**TCDM_08533, Present in the outer mitochondrial membrane proteome 22, Trypanosoma cruzi [V5BC36]**

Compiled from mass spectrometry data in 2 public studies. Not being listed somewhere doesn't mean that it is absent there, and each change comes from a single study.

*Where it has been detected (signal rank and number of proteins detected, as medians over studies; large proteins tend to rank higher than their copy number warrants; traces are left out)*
- cultured cells [#950 of 3700 (1 study)]

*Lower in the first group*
- metacyclic trypomastigotes vs epimastigotes [Trypanosoma cruzi Sylvio X10 metacyclic trypomastigotes purified from culture vs Trypanosoma cruzi Sylvio X10 epimastigotes from axenic culture]: 2.5x (n=4)
- amastigotes vs epimastigotes [Trypanosoma cruzi Sylvio X10 amastigotes purified from infected H9-C2 cardiomyocyte cultures vs Trypanosoma cruzi Sylvio X10 epimastigotes from axenic culture]: quantified only in Epimastigotes (n=4)
- cell-derived trypomastigotes vs epimastigotes [Trypanosoma cruzi Sylvio X10 cell culture-derived trypomastigotes from infected H9-C2 cardiomyocyte cultures vs Trypanosoma cruzi Sylvio X10 epimastigotes from axenic culture]: 3.8x (n=4)